# SM 33:0

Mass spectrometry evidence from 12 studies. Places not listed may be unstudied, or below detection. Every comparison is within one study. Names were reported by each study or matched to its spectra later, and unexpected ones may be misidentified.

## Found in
blood plasma (Homo sapiens); 6 studies
blood serum (Homo sapiens); 2 studies
Huh-7 Lok cells (Homo sapiens); 2 studies
skeletal muscle (Homo sapiens); 1 study
muscle (Homo sapiens); 1 study
umbilical cord blood plasma (Homo sapiens); 1 study
cord blood plasma (Homo sapiens); 1 study
adipose stem cells (Homo sapiens); 1 study
kidney (Mus musculus); 1 study
blood plasma (Rattus norvegicus); 1 study